Title: Arabidopsis thaliana FER1 (Ferritin-1, chloroplastic)

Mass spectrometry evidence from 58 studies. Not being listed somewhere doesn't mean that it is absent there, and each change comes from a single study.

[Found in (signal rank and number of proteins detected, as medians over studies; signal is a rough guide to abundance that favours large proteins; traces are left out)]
seedling: no. 530 of 4100 (16 studies, middle half 380 to 1000)
embryo: no. 560 of 1900 (1 study)
leaf epidermis (Arabidopsis thaliana with Fusarium graminearum): no. 870 of 3600 (1 study)
root: no. 1200 of 5700 (6 studies, 190 to 1800)
leaf epidermis: no. 1000 of 3700 (1 study)
leaf: no. 1000 of 2800 (7 studies, 420 to 1500)
shoot: no. 1500 of 4400 (5 studies, 790 to 2000)
whole plant: no. 1600 of 4600 (5 studies, 900 to 2900)
rosette: no. 1600 of 4000 (2 studies, 1500 to 1800)
cell suspension culture: no. 2000 of 4800 (1 study)
mature pollen: no. 2100 of 3700 (1 study)
seed: no. 3500 of 7800 (1 study)

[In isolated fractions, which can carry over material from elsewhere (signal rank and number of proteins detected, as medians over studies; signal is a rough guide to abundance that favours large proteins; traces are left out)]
seedling, heat-stable proteome: no. 180 of 650 (1 study)
leaf, chloroplasts: no. 380 of 1400 (1 study)
cultured cells, clathrin-coated vesicles: no. 740 of 3400 (1 study)
seed, monosomes: no. 1200 of 6300 (1 study)
cell suspension culture, soluble fraction: no. 1200 of 6000 (1 study)

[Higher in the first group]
dry seeds of Arabidopsis thaliana; YFP-AFP2 overexpression vs dwa1 dwa2 double mutant, both in dwa1 dwa2 background: quantified only in YFP-AFP2 dwa1 dwa2 (n=3)
rosette leaves of Arabidopsis thaliana Col-0 plants; combined high light and chilling stress (72 h) vs control conditions, in Col-0: 3.9× (n=3)
rosette leaves of Arabidopsis thaliana spsa1 mutant plants; combined high light and chilling stress (72 h) vs control conditions, in spsa1 mutant: 3.4× (n=3)
leaves of hydroponically grown Arabidopsis thaliana Col-0 wild-type plants; cold (5 °C, 7 days) in the dark vs 20 °C at standard light, both with dexamethasone: 2.8×
rosette leaves of 7-week-old Arabidopsis thaliana Col-0 plants grown in short days; gnat7 knockout vs wild type: 2.6× (n=4)
roots of Arabidopsis thaliana Col-0 seedlings; 300 mM mannitol vs control, 24 h: 1.9× (n=4)
apoplastic cell wall-associated proteins extracted with CaCl2 from rosettes of Arabidopsis thaliana accession Col-0; cold acclimation vs non-acclimated: 2.9× (n=4)
apoplastic cell wall-associated proteins extracted with CaCl2 from rosettes of Arabidopsis thaliana accession N14; cold acclimation vs non-acclimated: 2.4× (n=4)
seeds of Arabidopsis thaliana Col-0; 72 h vs 48 h after imbibition: 5.9× (n=3)
whole seedlings of Arabidopsis thaliana Col-0 grown 3 days in the dark; 24 h white light vs 0 h (etiolated): 3.1× (n=3)
3-day-old Arabidopsis thaliana seedlings; bpg2-2 mutant vs wild type: 1.5× (n=3)
3-day-old Arabidopsis thaliana seedlings; bpg2 mutant with heterozygous uS10c deletion vs wild type: 1.6× (n=3)
6-day-old Arabidopsis thaliana Col-0 seedlings; lincomycin vs untreated, in Col-0: 4.5× (n=3)
6-day-old Arabidopsis thaliana gun1-102 mutant seedlings; lincomycin vs untreated, in gun1-102 mutant: 3.2× (n=3)
whole Arabidopsis thaliana plants; var1-1 mutant vs wild type, under cold stress at 12 °C: 1.7× (n=3)
Arabidopsis thaliana cell suspension cultures; light-grown vs dark-grown: 6.5× (n=4)
Arabidopsis thaliana Col-0 plants; carbon starvation vs control with carbon: 4.6× (n=4)
Arabidopsis thaliana Col-0 plants; nitrogen starvation vs control with nitrogen: 4.9× (n=4)
Arabidopsis thaliana plants; carbon starvation vs control with carbon, in atg5 knockout: 3.9× (n=4)
Arabidopsis thaliana plants; nitrogen starvation vs control with nitrogen, in atg5 knockout: 5.1× (n=4); this study has 4 more such comparisons

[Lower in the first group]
rosette leaves of hydroponically grown Arabidopsis thaliana Col-0 plants; simultaneous copper and iron deficiency vs control: quantified only in control (n=4)
leaves of hydroponically grown Arabidopsis thaliana plants carrying dexamethasone-inducible Agrobacterium ipt (DEX:IPT); cold (5 °C, 7 days) at low light vs 20 °C at standard light, both with dexamethasone: 7.2×
leaves of 28-day-old Arabidopsis thaliana plants; pNHP1 line vs wild type: 1.5× (n=3)
leaves of 28-day-old Arabidopsis thaliana plants; pNHP2 line vs wild type: 1.6× (n=3)
roots of 11-day-old Arabidopsis thaliana seedlings; 10 mM KNO3 vs 1 mM KNO3, in Col-0 wild type: 5.2× (n=4)
seeds of Arabidopsis thaliana accession Cvi-0 vs seeds of Arabidopsis thaliana accession Col-0; Cvi-0 vs Col-0, imbibed seeds, monosomal fraction: 2.9× (n=3)
seeds of Arabidopsis thaliana accession Cvi-0 vs seeds of Arabidopsis thaliana accession Col-0; Cvi-0 vs Col-0, imbibed seeds, polysomal fraction: 2.6× (n=3)
seedlings of Arabidopsis thaliana Col-0; gun1-101 clpc1 double mutant (20 days) vs wild type (11 days): 2.2× (n=3)
seedlings of Arabidopsis thaliana Col-0; 150 mM NaCl for 2 days vs untreated, in Col-0: 1.9× (n=3)
rof1 rof2 double mutant Arabidopsis thaliana seedlings vs wild-type Arabidopsis thaliana seedlings; rof1 rof2 double mutant vs wild type, both at 22 °C: 1.8× (n=3)
12-day-old Arabidopsis thaliana seedlings; snap33-1 mutant vs wild type: 2.9× (n=3)
whole Arabidopsis thaliana plants; var1-1 mutant vs wild type, at 22 °C: 1.8× (n=3)

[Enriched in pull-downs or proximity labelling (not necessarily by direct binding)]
anti-GFP pull-downs of granule-enriched lysate from Arabidopsis thaliana seedlings grown in liquid culture at room temperature; GAPCP1-GFP pull-down vs GFP alone: quantified only in GAPCP1-GFP (n=4)
streptavidin pull-downs from 10-day-old Arabidopsis thaliana seedlings; ACINUS-TurboID vs TurboID-YFP control: 6.3× (n=3)
click-enriched newly synthesized proteins from Arabidopsis thaliana seedlings; AHA-labelled click enrichment vs no-AHA control: 2.8× (n=4)